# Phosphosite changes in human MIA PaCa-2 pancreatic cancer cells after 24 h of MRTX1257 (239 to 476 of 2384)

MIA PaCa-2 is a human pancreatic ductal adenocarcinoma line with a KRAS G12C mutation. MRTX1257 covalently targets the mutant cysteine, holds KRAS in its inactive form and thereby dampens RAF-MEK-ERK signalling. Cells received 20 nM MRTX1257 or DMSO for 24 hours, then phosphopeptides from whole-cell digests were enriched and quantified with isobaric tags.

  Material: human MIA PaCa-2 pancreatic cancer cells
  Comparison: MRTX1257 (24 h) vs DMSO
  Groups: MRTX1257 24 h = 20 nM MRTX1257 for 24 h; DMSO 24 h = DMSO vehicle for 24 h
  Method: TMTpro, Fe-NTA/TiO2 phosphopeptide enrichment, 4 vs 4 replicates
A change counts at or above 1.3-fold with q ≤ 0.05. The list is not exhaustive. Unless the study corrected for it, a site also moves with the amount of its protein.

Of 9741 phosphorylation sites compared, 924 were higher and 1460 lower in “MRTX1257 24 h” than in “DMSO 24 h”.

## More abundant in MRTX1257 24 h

| gene | site | accession | name | fold change | replicates agreeing | q |
| --- | --- | --- | --- | --- | --- | --- |
| XAB2 | S851 | Q9HCS7 | Pre-mRNA-splicing factor SYF1 | 2.4× | 4/4 | 0.002 |
| LEO1 | S220 | Q8WVC0 | RNA polymerase-associated protein LEO1 | 2.4× | 4/4 | 0.005 |
| HNRNPH1 | S23 | P31943 | Heterogeneous nuclear ribonucleoprotein H | 2.4× | 4/4 | 0.007 |
| ILF2 | S385 | Q12905 | Interleukin enhancer-binding factor 2 | 2.4× | 4/4 | 0.005 |
| PPM1G | S201 | O15355 | Protein phosphatase 1G | 2.4× | 4/4 | 0.0009 |
| YTHDC1 | T148 | Q96MU7 | YTH domain-containing protein 1 | 2.4× | 4/4 | 0.002 |
| HNRNPM | S575 | P52272 | Heterogeneous nuclear ribonucleoprotein M | 2.4× | 4/4 | 0.004 |
| RPLP2 | S86 | P05387 | Large ribosomal subunit protein P2 | 2.4× | 4/4 | 0.002 |
| PPIG | S696 | Q13427 | Peptidyl-prolyl cis-trans isomerase G | 2.4× | 4/4 | 0.0009 |
| HMGN4 | S80 | O00479 | High mobility group nucleosome-binding domain-containing protein 4 | 2.4× | 4/4 | 0.01 |
| SRRM2 | S1502 | Q9UQ35 | Serine/arginine repetitive matrix protein 2 | 2.4× | 4/4 | 0.0007 |
| HIRIP3 | S159 | Q9BW71 | HIRA-interacting protein 3 | 2.4× | 4/4 | 0.003 |
| KRI1 | S150 | Q8N9T8 | Protein KRI1 homolog | 2.4× | 4/4 | 0.003 |
| RANBP3 | S359 | Q9H6Z4 | Ran-binding protein 3 | 2.3× | 4/4 | 0.006 |
| LIMA1 | S726 | Q9UHB6 | LIM domain and actin-binding protein 1 | 2.3× | 4/4 | 0.0006 |
| STARD3NL | Y40 | O95772 | STARD3 N-terminal-like protein | 2.3× | 4/4 | 0.0006 |
| SCAF1 | S612 | Q9H7N4 | Splicing factor, arginine/serine-rich 19 | 2.3× | 4/4 | 0.01 |
| RIF1 | S1876 | Q5UIP0 | Telomere-associated protein RIF1 | 2.3× | 4/4 | 0.006 |
| NUP188 | S1523 | Q5SRE5 | Nucleoporin NUP188 | 2.3× | 4/4 | 0.003 |
| RAB11FIP1 | S342 | Q6WKZ4 | Rab11 family-interacting protein 1 | 2.3× | 4/4 | 0.002 |
| XRCC6 | S520 | P12956 | X-ray repair cross-complementing protein 6 | 2.3× | 4/4 | 0.003 |
| CTR9 | S943 | Q6PD62 | RNA polymerase-associated protein CTR9 homolog | 2.3× | 4/4 | 0.001 |
| HDGF | S239 | P51858 | Hepatoma-derived growth factor | 2.3× | 4/4 | 0.001 |
| TSGA10 | S13 | Q9BZW7 | Testis-specific gene 10 protein | 2.3× | 4/4 | 0.003 |
| C1orf226 | S18 | A1L170 | Uncharacterized protein C1orf226 | 2.3× | 4/4 | 0.004 |
| NASP | S421 | P49321 | Nuclear autoantigenic sperm protein | 2.3× | 4/4 | 0.02 |
| YWHAZ | T205 | P63104 | 14-3-3 protein zeta/delta | 2.3× | 4/4 | 0.003 |
| SNRPA | S115 | P09012 | U1 small nuclear ribonucleoprotein A | 2.3× | 4/4 | 0.001 |
| PRPF38B | S475 | Q5VTL8 | Pre-mRNA-splicing factor 38B | 2.3× | 4/4 | 0.004 |
| SRRM1 | S530 | Q8IYB3 | Serine/arginine repetitive matrix protein 1 | 2.2× | 4/4 | 0.02 |
| HSPB1 | S82 | P04792 | Heat shock protein beta-1 | 2.2× | 4/4 | 0.01 |
| SRRM2 | S387 | Q9UQ35 | Serine/arginine repetitive matrix protein 2 | 2.2× | 4/4 | 0.009 |
| LSM1 | T129 | O15116 | U6 snRNA-associated Sm-like protein LSm1 | 2.2× | 4/4 | 0.01 |
| MINDY1 | S441 | Q8N5J2 | Ubiquitin carboxyl-terminal hydrolase MINDY-1 | 2.2× | 4/4 | 0.001 |
| NCL | S619 | P19338 | Nucleolin | 2.2× | 4/4 | 0.001 |
| SRRM2 | S1727 | Q9UQ35 | Serine/arginine repetitive matrix protein 2 | 2.2× | 4/4 | 0.005 |
| KRI1 | S95 | Q8N9T8 | Protein KRI1 homolog | 2.2× | 4/4 | 0.001 |
| RNF213 | T221 | Q63HN8 | E3 ubiquitin-protein ligase RNF213 | 2.2× | 4/4 | 0.003 |
| FAM117B | S93 | Q6P1L5 | Protein FAM117B | 2.2× | 4/4 | 0.01 |
| CDK13 | S413 | Q14004 | Cyclin-dependent kinase 13 | 2.2× | 4/4 | 0.003 |
| BCLAF1 | S125 | Q9NYF8 | Bcl-2-associated transcription factor 1 | 2.2× | 4/4 | 0.0008 |
| USP5 | T623 | P45974 | Ubiquitin carboxyl-terminal hydrolase 5 | 2.2× | 4/4 | 0.0005 |
| LEO1 | S300 | Q8WVC0 | RNA polymerase-associated protein LEO1 | 2.2× | 4/4 | 0.0008 |
| CDC26 | S82 | Q8NHZ8 | Anaphase-promoting complex subunit CDC26 | 2.2× | 4/4 | 0.002 |
| TRA2B | S87 | P62995 | Transformer-2 protein homolog beta | 2.2× | 4/4 | 0.002 |
| SPTBN1 | S2169 | Q01082 | Spectrin beta chain, non-erythrocytic 1 | 2.2× | 4/4 | 0.001 |
| PDCD4 | S68 | Q53EL6 | Programmed cell death protein 4 | 2.2× | 4/4 | 0.001 |
| SRRM2 | S1537 | Q9UQ35 | Serine/arginine repetitive matrix protein 2 | 2.2× | 4/4 | 0.03 |
| DDX18 | S136 | Q9NVP1 | ATP-dependent RNA helicase DDX18 | 2.2× | 4/4 | 0.007 |
| ZNF830 | S225 | Q96NB3 | Zinc finger protein 830 | 2.1× | 4/4 | 0.001 |
| PSIP1 | S94 | O75475 | PC4 and SFRS1-interacting protein | 2.1× | 4/4 | 0.004 |
| JPT1 | S31 | Q9UK76 | Jupiter microtubule associated homolog 1 | 2.1× | 4/4 | 0.01 |
| ACIN1 | S388 | Q9UKV3 | Apoptotic chromatin condensation inducer in the nucleus | 2.1× | 4/4 | 0.003 |
| ZC3H14 | S135 | Q6PJT7 | Zinc finger CCCH domain-containing protein 14 | 2.1× | 4/4 | 0.003 |
| PPP1R12A | S527 | O14974 | Protein phosphatase 1 regulatory subunit 12A | 2.1× | 4/4 | 0.005 |
| SRRM2 | S908 | Q9UQ35 | Serine/arginine repetitive matrix protein 2 | 2.1× | 4/4 | 0.003 |
| SRSF2 | S2 | Q01130 | Serine/arginine-rich splicing factor 2 | 2.1× | 4/4 | 0.002 |
| SNIP1 | S202 | Q8TAD8 | Smad nuclear-interacting protein 1 | 2.1× | 4/4 | 0.0008 |
| CCT3 | S252 | P49368 | T-complex protein 1 subunit gamma | 2.1× | 4/4 | 0.002 |
| SRRM2 | S935 | Q9UQ35 | Serine/arginine repetitive matrix protein 2 | 2.1× | 4/4 | 0.006 |
| NUCKS1 | S79 | Q9H1E3 | Nuclear ubiquitous casein and cyclin-dependent kinase substrate 1 | 2.1× | 4/4 | 0.0008 |
| TCOF1 | S1410 | Q13428 | Treacle protein | 2.1× | 4/4 | 0.006 |
| YTHDC1 | S146 | Q96MU7 | YTH domain-containing protein 1 | 2.1× | 4/4 | 0.0006 |
| TFE3 | S548 | P19532 | Transcription factor E3 | 2.1× | 4/4 | 0.0006 |
| ARK2N | S67 | Q96B23 | Protein ARK2N | 2.1× | 4/4 | 0.0006 |
| ABI1 | S330 | Q8IZP0 | Abl interactor 1 | 2.1× | 4/4 | 0.04 |
| PPP4R3A | S741 | Q6IN85 | Serine/threonine-protein phosphatase 4 regulatory subunit 3A | 2.1× | 4/4 | 0.003 |
| DNAJB2 | S313 | P25686 | DnaJ homolog subfamily B member 2 | 2× | 4/4 | 0.0005 |
| SRSF7 | S179 | Q16629 | Serine/arginine-rich splicing factor 7 | 2× | 4/4 | 0.002 |
| TP53BP2 | S480 | Q13625 | Apoptosis-stimulating of p53 protein 2 | 2× | 4/4 | 0.03 |
| CLINT1 | S227 | Q14677 | Clathrin interactor 1 | 2× | 4/4 | 0.0009 |
| SEPTIN9 | S13 | Q9UHD8 | Septin-9 | 2× | 4/4 | 0.009 |
| HIRIP3 | S143 | Q9BW71 | HIRA-interacting protein 3 | 2× | 4/4 | 0.002 |
| THRAP3 | S575 | Q9Y2W1 | Thyroid hormone receptor-associated protein 3 | 2× | 4/4 | 0.005 |
| AHNAK | S5830 | Q09666 | Neuroblast differentiation-associated protein AHNAK | 2× | 4/4 | 0.02 |
| SRRM2 | S1562 | Q9UQ35 | Serine/arginine repetitive matrix protein 2 | 2× | 4/4 | 0.03 |
| ARPP19 | S2 | P56211 | cAMP-regulated phosphoprotein 19 | 2× | 4/4 | 0.0005 |
| FKBP5 | S445 | Q13451 | Peptidyl-prolyl cis-trans isomerase FKBP5 | 2× | 4/4 | 0.002 |
| MTFR1L | S41 | Q9H019 | Mitochondrial fission regulator 1-like | 2× | 4/4 | 0.0007 |
| PDAP1 | S63 | Q13442 | 28 kDa heat- and acid-stable phosphoprotein | 2× | 4/4 | 0.0007 |
| EIF5B | S137 | O60841 | Eukaryotic translation initiation factor 5B | 2× | 4/4 | 0.001 |
| SRRM2 | T945 | Q9UQ35 | Serine/arginine repetitive matrix protein 2 | 2× | 4/4 | 0.03 |
| SRSF4 | S423 | Q08170 | Serine/arginine-rich splicing factor 4 | 2× | 4/4 | 0.05 |
| SRRM2 | S1233 | Q9UQ35 | Serine/arginine repetitive matrix protein 2 | 2× | 4/4 | 0.008 |
| AHNAK2 | S332 | Q8IVF2 | Protein AHNAK2 | 2× | 4/4 | 0.01 |
| TJP2 | S163 | Q9UDY2 | Tight junction protein 2 | 2× | 3/3 | 0.02 |
| UTP14A | S453 | Q9BVJ6 | U3 small nucleolar RNA-associated protein 14 homolog A | 2× | 4/4 | 0.003 |
| ZNF326 | S478 | Q5BKZ1 | DBIRD complex subunit ZNF326 | 2× | 4/4 | 0.004 |
| NUCKS1 | S132 | Q9H1E3 | Nuclear ubiquitous casein and cyclin-dependent kinase substrate 1 | 2× | 4/4 | 0.002 |
| GTF2I | S988 | P78347 | General transcription factor II-I | 2× | 4/4 | 0.02 |
| SRRM2 | S910 | Q9UQ35 | Serine/arginine repetitive matrix protein 2 | 2× | 4/4 | 0.004 |
| SRSF7 | S192 | Q16629 | Serine/arginine-rich splicing factor 7 | 2× | 4/4 | 0.009 |
| SUPT16H | S982 | Q9Y5B9 | FACT complex subunit SPT16 | 2× | 4/4 | 0.01 |
| TRA2A | S100 | Q13595 | Transformer-2 protein homolog alpha | 2× | 4/4 | 0.002 |
| RIF1 | T1879 | Q5UIP0 | Telomere-associated protein RIF1 | 2× | 4/4 | 0.003 |
| GAPVD1 | S892 | Q14C86 | GTPase-activating protein and VPS9 domain-containing protein 1 | 2× | 4/4 | 0.0004 |
| CIR1 | S394 | Q86X95 | Corepressor interacting with RBPJ 1 | 2× | 4/4 | 0.0006 |
| TP53BP1 | T855 | Q12888 | TP53-binding protein 1 | 2× | 4/4 | 0.002 |
| FASN | S1174 | P49327 | Fatty acid synthase | 2× | 4/4 | 0.008 |
| CTR9 | S1097 | Q6PD62 | RNA polymerase-associated protein CTR9 homolog | 2× | 4/4 | 0.003 |
| TOR1AIP2 | S13 | Q8NFQ8 | Torsin-1A-interacting protein 2 | 2× | 4/4 | 0.002 |
| PNPT1 | S754 | Q8TCS8 | Polyribonucleotide nucleotidyltransferase 1, mitochondrial | 2× | 4/4 | 0.01 |
| AHNAK2 | S260 | Q8IVF2 | Protein AHNAK2 | 1.9× | 4/4 | 0.0004 |
| IWS1 | S400 | Q96ST2 | Protein IWS1 homolog | 1.9× | 4/4 | 0.002 |
| HDGFL2 | S370 | Q7Z4V5 | Hepatoma-derived growth factor-related protein 2 | 1.9× | 4/4 | 0.02 |
| DDX46 | S199 | Q7L014 | Probable ATP-dependent RNA helicase DDX46 | 1.9× | 4/4 | 0.005 |
| ATXN2L | S335 | Q8WWM7 | Ataxin-2-like protein | 1.9× | 4/4 | 0.005 |
| TRAFD1 | T414 | O14545 | TRAF-type zinc finger domain-containing protein 1 | 1.9× | 4/4 | 0.0004 |
| CHEK2 | S260 | O96017 | Serine/threonine-protein kinase Chk2 | 1.9× | 4/4 | 0.004 |
| TRAFD1 | S415 | O14545 | TRAF-type zinc finger domain-containing protein 1 | 1.9× | 4/4 | 0.0004 |
| SRSF9 | S195 | Q13242 | Serine/arginine-rich splicing factor 9 | 1.9× | 4/4 | 0.01 |
| RPL17 | S5 | P18621 | Large ribosomal subunit protein uL22 | 1.9× | 4/4 | 0.01 |
| EIF5B | S66 | O60841 | Eukaryotic translation initiation factor 5B | 1.9× | 4/4 | 0.002 |
| EIF4G1 | S704 | Q04637 | Eukaryotic translation initiation factor 4 gamma 1 | 1.9× | 4/4 | 0.007 |
| TSPYL2 | S20 | Q9H2G4 | Testis-specific Y-encoded-like protein 2 | 1.9× | 4/4 | 0.0006 |
| FKBP3 | S100 | Q00688 | Peptidyl-prolyl cis-trans isomerase FKBP3 | 1.9× | 4/4 | 0.001 |
| HNRNPA2B1 | S189 | P22626 | Heterogeneous nuclear ribonucleoproteins A2/B1 | 1.9× | 4/4 | 0.002 |
| TOP2B | S1344 | Q02880 | DNA topoisomerase 2-beta | 1.9× | 4/4 | 0.01 |
| SRRM2 | S1824 | Q9UQ35 | Serine/arginine repetitive matrix protein 2 | 1.9× | 4/4 | 0.003 |

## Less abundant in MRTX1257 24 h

| gene | site | accession | description | fold change | replicates agreeing | q |
| --- | --- | --- | --- | --- | --- | --- |
| RRP1B | S513 | Q14684 | Ribosomal RNA processing protein 1 homolog B | 2.4× | 4/4 | 0.0004 |
| DCAF1 | T706 | Q9Y4B6 | DDB1- and CUL4-associated factor 1 | 2.4× | 4/4 | 0.0007 |
| BARD1 | T299 | Q99728 | BRCA1-associated RING domain protein 1 | 2.4× | 4/4 | 0.0005 |
| ZNF644 | S1189 | Q9H582 | Zinc finger protein 644 | 2.4× | 4/4 | 0.0004 |
| NOP2 | S786 | P46087 | 28S rRNA (cytosine(4447)-C(5))-methyltransferase | 2.4× | 4/4 | 0.002 |
| RBL1 | S975 | P28749 | Retinoblastoma-like protein 1 | 2.4× | 4/4 | 0.0006 |
| PTPN2 | S304 | P17706 | Tyrosine-protein phosphatase non-receptor type 2 | 2.4× | 4/4 | 0.0008 |
| NPM1 | T219 | P06748 | Nucleophosmin | 2.4× | 4/4 | 0.002 |
| RRP1B | S732 | Q14684 | Ribosomal RNA processing protein 1 homolog B | 2.4× | 4/4 | 0.001 |
| LIN54 | S310 | Q6MZP7 | Protein lin-54 homolog | 2.4× | 4/4 | 0.001 |
| MCM4 | T19 | P33991 | DNA replication licensing factor MCM4 | 2.4× | 4/4 | 0.0004 |
| BACC1 | S96 | Q8IXM2 | BPTF-associated chromatin complex component 1 | 2.4× | 4/4 | 0.001 |
| USP36 | T581 | Q9P275 | Ubiquitin carboxyl-terminal hydrolase 36 | 2.4× | 4/4 | 0.0007 |
| CDC20 | T70 | Q12834 | Cell division cycle protein 20 homolog | 2.4× | 4/4 | 0.002 |
| ESF1 | S153 | Q9H501 | ESF1 homolog | 2.4× | 4/4 | 0.0008 |
| DCP2 | S329 | Q8IU60 | m7GpppN-mRNA hydrolase | 2.4× | 4/4 | 0.0004 |
| BICD1 | S593 | Q96G01 | Protein bicaudal D homolog 1 | 2.4× | 4/4 | 0.0006 |
| ECT2 | T359 | Q9H8V3 | Protein ECT2 | 2.4× | 4/4 | 0.002 |
| MLPH | S337 | Q9BV36 | Melanophilin | 2.4× | 4/4 | 0.002 |
| UFD1 | S247 | Q92890 | Ubiquitin recognition factor in ER-associated degradation protein 1 | 2.4× | 4/4 | 0.002 |
| MGA | S56 | Q8IWI9 | MAX gene-associated protein | 2.4× | 4/4 | 0.0004 |
| CENPT | S47 | Q96BT3 | Centromere protein T | 2.4× | 4/4 | 0.001 |
| TMPO | S424 | P42166 | Lamina-associated polypeptide 2, isoform alpha | 2.4× | 4/4 | 0.0005 |
| CENPC | T130 | Q03188 | Centromere protein C | 2.3× | 4/4 | 0.0006 |
| MKI67 | S1937 | P46013 | Proliferation marker protein Ki-67 | 2.3× | 4/4 | 0.006 |
| DEK | S210 | P35659 | Protein DEK | 2.3× | 4/4 | 0.0008 |
| PIMREG | S131 | Q9BSJ6 | Protein PIMREG | 2.3× | 4/4 | 0.001 |
| RAD51AP1 | S294 | Q96B01 | RAD51-associated protein 1 | 2.3× | 4/4 | 0.003 |
| VCPIP1 | T761 | Q96JH7 | Deubiquitinating protein VCPIP1 | 2.3× | 4/4 | 0.004 |
| CHAMP1 | S507 | Q96JM3 | Chromosome alignment-maintaining phosphoprotein 1 | 2.3× | 4/4 | 0.0006 |
| ANLN | S388 | Q9NQW6 | Anillin | 2.3× | 4/4 | 0.001 |
| OSBPL3 | S265 | Q9H4L5 | Oxysterol-binding protein-related protein 3 | 2.3× | 4/4 | 0.0004 |
| CNOT3 | S299 | O75175 | CCR4-NOT transcription complex subunit 3 | 2.3× | 4/4 | 0.0008 |
| H1-5 | S18 | P16401 | Histone H1.5 | 2.3× | 4/4 | 0.003 |
| SETDB1 | S1066 | Q15047 | Histone-lysine N-methyltransferase SETDB1 | 2.3× | 4/4 | 0.002 |
| FAM83D | S462 | Q9H4H8 | Protein FAM83D | 2.3× | 4/4 | 0.0008 |
| ZNF644 | T1020 | Q9H582 | Zinc finger protein 644 | 2.3× | 4/4 | 0.0008 |
| TCOF1 | T1358 | Q13428 | Treacle protein | 2.3× | 4/4 | 0.0004 |
| MAP7D1 | S517 | Q3KQU3 | MAP7 domain-containing protein 1 | 2.3× | 4/4 | 0.001 |
| KNOP1 | S238 | Q1ED39 | Lysine-rich nucleolar protein 1 | 2.3× | 4/4 | 0.0007 |
| ZNF622 | S143 | Q969S3 | Cytoplasmic 60S subunit biogenesis factor ZNF622 | 2.3× | 4/4 | 0.003 |
| PALB2 | S781 | Q86YC2 | Partner and localizer of BRCA2 | 2.3× | 4/4 | 0.0004 |
| DEK | S51 | P35659 | Protein DEK | 2.3× | 4/4 | 0.002 |
| TCEANC2 | S14 | Q96MN5 | Transcription elongation factor A N-terminal and central domain-containing protein 2 | 2.3× | 4/4 | 0.0005 |
| RIF1 | S2234 | Q5UIP0 | Telomere-associated protein RIF1 | 2.3× | 4/4 | 0.0005 |
| RFC1 | S156 | P35251 | Replication factor C subunit 1 | 2.3× | 4/4 | 0.004 |
| RAPH1 | S1012 | Q70E73 | Ras-associated and pleckstrin homology domains-containing protein 1 | 2.3× | 4/4 | 0.001 |
| NPM1 | T199 | P06748 | Nucleophosmin | 2.3× | 4/4 | 0.005 |
| MTA2 | T534 | O94776 | Metastasis-associated protein MTA2 | 2.3× | 4/4 | 0.003 |
| ANLN | S65 | Q9NQW6 | Anillin | 2.3× | 4/4 | 0.002 |
| MSL1 | T386 | Q68DK7 | Male-specific lethal 1 homolog | 2.3× | 4/4 | 0.0006 |
| TNKS1BP1 | S1138 | Q9C0C2 | 182 kDa tankyrase-1-binding protein | 2.3× | 4/4 | 0.002 |
| OFD1 | S686 | O75665 | Centriole and centriolar satellite protein OFD1 | 2.3× | 4/4 | 0.0008 |
| BUB1 | S655 | O43683 | Mitotic checkpoint serine/threonine-protein kinase BUB1 | 2.3× | 4/4 | 0.001 |
| OBI1 | S210 | Q5W0B1 | ORC ubiquitin ligase 1 | 2.3× | 4/4 | 0.0008 |
| SUZ12 | T418 | Q15022 | Polycomb protein SUZ12 | 2.3× | 4/4 | 0.0006 |
| TP53BP1 | S1678 | Q12888 | TP53-binding protein 1 | 2.3× | 4/4 | 0.002 |
| EHBP1 | S751 | Q8NDI1 | EH domain-binding protein 1 | 2.3× | 4/4 | 0.002 |
| DDX5 | S498 | P17844 | Probable ATP-dependent RNA helicase DDX5 | 2.3× | 4/4 | 0.001 |
| TK1 | S13 | P04183 | Thymidine kinase, cytosolic | 2.3× | 4/4 | 0.002 |
| MYBBP1A | S1163 | Q9BQG0 | Myb-binding protein 1A | 2.3× | 4/4 | 0.0007 |
| CHAMP1 | S603 | Q96JM3 | Chromosome alignment-maintaining phosphoprotein 1 | 2.3× | 4/4 | 0.0007 |
| ANLN | S642 | Q9NQW6 | Anillin | 2.3× | 4/4 | 0.006 |
| TCOF1 | S906 | Q13428 | Treacle protein | 2.3× | 4/4 | 0.0007 |
| BCLAF1 | T840 | Q9NYF8 | Bcl-2-associated transcription factor 1 | 2.3× | 4/4 | 0.0006 |
| ZC3H4 | T1210 | Q9UPT8 | Zinc finger CCCH domain-containing protein 4 | 2.3× | 4/4 | 0.002 |
| ORC6 | T195 | Q9Y5N6 | Origin recognition complex subunit 6 | 2.2× | 4/4 | 0.001 |
| CLDN11 | S198 | O75508 | Claudin-11 | 2.2× | 4/4 | 0.002 |
| POLR1G | S285 | O15446 | DNA-directed RNA polymerase I subunit RPA34 | 2.2× | 4/4 | 0.0004 |
| CENPC | S73 | Q03188 | Centromere protein C | 2.2× | 4/4 | 0.0006 |
| MKI67 | T1923 | P46013 | Proliferation marker protein Ki-67 | 2.2× | 4/4 | 0.0008 |
| MKI67 | T1213 | P46013 | Proliferation marker protein Ki-67 | 2.2× | 4/4 | 0.001 |
| LARP4 | S647 | Q71RC2 | La-related protein 4 | 2.2× | 4/4 | 0.0008 |
| NCL | T69 | P19338 | Nucleolin | 2.2× | 4/4 | 0.02 |
| NUFIP2 | S376 | Q7Z417 | FMR1-interacting protein NUFIP2 | 2.2× | 4/4 | 0.003 |
| FAM76B | T215 | Q5HYJ3 | Protein FAM76B | 2.2× | 4/4 | 0.002 |
| CCDC86 | S217 | Q9H6F5 | Coiled-coil domain-containing protein 86 | 2.2× | 4/4 | 0.004 |
| FOXK1 | S223 | P85037 | Forkhead box protein K1 | 2.2× | 4/4 | 0.0007 |
| BAZ2A | S1783 | Q9UIF9 | Bromodomain adjacent to zinc finger domain protein 2A | 2.2× | 4/4 | 0.0007 |
| DNMT1 | T327 | P26358 | DNA (cytosine-5)-methyltransferase 1 | 2.2× | 4/4 | 0.001 |
| TCOF1 | S583 | Q13428 | Treacle protein | 2.2× | 4/4 | 0.004 |
| CFAP97 | S218 | Q9P2B7 | Cilia- and flagella-associated protein 97 | 2.2× | 4/4 | 0.003 |
| MKI67 | T1393 | P46013 | Proliferation marker protein Ki-67 | 2.2× | 4/4 | 0.002 |
| ZFYVE16 | S939 | Q7Z3T8 | Zinc finger FYVE domain-containing protein 16 | 2.2× | 4/4 | 0.0004 |
| FTSJ1 | S271 | Q9UET6 | tRNA (cytidine(32)/guanosine(34)-2'-O)-methyltransferase | 2.2× | 4/4 | 0.002 |
| CEP43 | T170 | O95684 | Centrosomal protein 43 | 2.2× | 4/4 | 0.0006 |
| TNS3 | S660 | Q68CZ2 | Tensin-3 | 2.2× | 4/4 | 0.0004 |
| INCENP | S306 | Q9NQS7 | Inner centromere protein | 2.2× | 4/4 | 0.002 |
| AHNAK | S135 | Q09666 | Neuroblast differentiation-associated protein AHNAK | 2.2× | 4/4 | 0.02 |
| GTSE1 | S611 | Q9NYZ3 | G2 and S phase-expressed protein 1 | 2.2× | 4/4 | 0.0008 |
| MIS18BP1 | T653 | Q6P0N0 | Mis18-binding protein 1 | 2.2× | 4/4 | 0.001 |
| AP3B1 | T810 | O00203 | AP-3 complex subunit beta-1 | 2.2× | 4/4 | 0.002 |
| NCBP1 | S22 | Q09161 | Nuclear cap-binding protein subunit 1 | 2.2× | 4/4 | 0.0009 |
| NSD2 | S121 | O96028 | Histone-lysine N-methyltransferase NSD2 | 2.2× | 4/4 | 0.001 |
| CKAP4 | S17 | Q07065 | Cytoskeleton-associated protein 4 | 2.2× | 4/4 | 0.0004 |
| TICRR | S923 | Q7Z2Z1 | Treslin | 2.2× | 4/4 | 0.002 |
| PBK | S59 | Q96KB5 | Lymphokine-activated killer T-cell-originated protein kinase | 2.2× | 4/4 | 0.002 |
| MEPCE | S254 | Q7L2J0 | 7SK snRNA methylphosphate capping enzyme | 2.2× | 4/4 | 0.0008 |
| TPR | T1677 | P12270 | Nucleoprotein TPR | 2.2× | 4/4 | 0.001 |
| EXO1 | S746 | Q9UQ84 | Exonuclease 1 | 2.2× | 4/4 | 0.001 |
| SRFBP1 | S203 | Q8NEF9 | Serum response factor-binding protein 1 | 2.2× | 4/4 | 0.0005 |
| EHBP1L1 | S964 | Q8N3D4 | EH domain-binding protein 1-like protein 1 | 2.2× | 4/4 | 0.001 |
| NOP9 | S7 | Q86U38 | Nucleolar protein 9 | 2.2× | 4/4 | 0.001 |
| BARD1 | S330 | Q99728 | BRCA1-associated RING domain protein 1 | 2.2× | 4/4 | 0.001 |
| AHNAK | T2845 | Q09666 | Neuroblast differentiation-associated protein AHNAK | 2.2× | 4/4 | 0.0009 |
| RBL1 | T332 | P28749 | Retinoblastoma-like protein 1 | 2.2× | 4/4 | 0.0005 |
| POLR1F | S316 | Q3B726 | DNA-directed RNA polymerase I subunit RPA43 | 2.2× | 4/4 | 0.002 |
| CENPF | T2997 | P49454 | Centromere protein F | 2.1× | 4/4 | 0.002 |
| RSL1D1 | S396 | O76021 | Ribosomal L1 domain-containing protein 1 | 2.1× | 4/4 | 0.0005 |
| NUCKS1 | T179 | Q9H1E3 | Nuclear ubiquitous casein and cyclin-dependent kinase substrate 1 | 2.1× | 4/4 | 0.003 |
| TRIP11 | S464 | Q15643 | Thyroid receptor-interacting protein 11 | 2.1× | 4/4 | 0.005 |
| LRRFIP1 | S16 | Q32MZ4 | Leucine-rich repeat flightless-interacting protein 1 | 2.1× | 4/4 | 0.001 |
| ERCC6L | S1117 | Q2NKX8 | DNA excision repair protein ERCC-6-like | 2.1× | 4/4 | 0.003 |
| OSBPL8 | T54 | Q9BZF1 | Oxysterol-binding protein-related protein 8 | 2.1× | 4/4 | 0.0006 |
| ZC3H13 | S64 | Q5T200 | Zinc finger CCCH domain-containing protein 13 | 2.1× | 4/4 | 0.001 |
| TOP2A | S1525 | P11388 | DNA topoisomerase 2-alpha | 2.1× | 4/4 | 0.008 |
| ASF1B | T179 | Q9NVP2 | Histone chaperone ASF1B | 2.1× | 4/4 | 0.001 |
| EHBP1 | S1058 | Q8NDI1 | EH domain-binding protein 1 | 2.1× | 4/4 | 0.005 |
| PRRC2A | S808 | P48634 | Protein PRRC2A | 2.1× | 4/4 | 0.003 |